# Mouse splenic marginal zone B cells lacking PDCD4 compared with wild type

PDCD4 is a translational repressor that binds the RNA helicase eIF4A and limits translation initiation of mRNAs with structured leaders. Marginal zone B cells were sorted from the spleens of competitive bone marrow chimeras in which irradiated recipients received a mixture of recipient-type bone marrow and either wild-type or PDCD4-knockout marrow, so donor cells of each genotype developed alongside recipient-derived cells. Whole-cell proteomes of wild-type and knockout cells were compared by label-free mass spectrometry.

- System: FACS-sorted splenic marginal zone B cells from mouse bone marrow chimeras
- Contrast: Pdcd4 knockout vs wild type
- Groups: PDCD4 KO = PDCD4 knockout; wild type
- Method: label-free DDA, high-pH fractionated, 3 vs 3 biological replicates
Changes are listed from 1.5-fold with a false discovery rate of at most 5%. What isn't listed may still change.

Of 4674 proteins tested, none was higher and 1 lower in “PDCD4 KO” than in “wild type”.

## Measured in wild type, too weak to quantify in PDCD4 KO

| Gene | Protein id | Name | Replicates detected |
| --- | --- | --- | --- |
| Pdcd4 | Q61823 | Programmed cell death protein 4 | 3/3 |

PDCD4 itself was detected in wild-type cells and not detected in knockout cells, confirming the deletion.